## Effect of colchicine on serum amino acids in high-fat diet obese mice

Mice made obese on a high-fat diet were treated with colchicine or saline vehicle, and serum amino acids were measured by targeted LC-MS/MS. Colchicine depolymerises microtubules and blocks autophagosome–lysosome fusion, so it was used to test whether autophagic protein breakdown supplies circulating amino acids in insulin resistance.

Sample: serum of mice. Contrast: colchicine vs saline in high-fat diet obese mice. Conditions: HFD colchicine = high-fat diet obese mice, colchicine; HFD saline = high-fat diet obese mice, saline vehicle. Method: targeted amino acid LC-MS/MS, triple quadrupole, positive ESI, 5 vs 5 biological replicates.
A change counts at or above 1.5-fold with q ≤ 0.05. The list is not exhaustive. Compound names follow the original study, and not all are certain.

Of 27 compounds tested, none was higher and 3 lower in “HFD colchicine” than in “HFD saline”.

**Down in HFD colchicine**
- Ornithine; 2.2×, 5/5 agree, q=0.01
- Histidine; 1.6×, 5/5 agree, q=0.02
- Tyrosine; 1.5×, 5/5 agree, q=0.02

Ornithine, histidine and tyrosine are lower after colchicine. This is consistent with reduced release of amino acids from protein breakdown. Colchicine also affects microtubule-dependent processes and inflammation throughout the body, so not every change can be attributed to autophagy inhibition.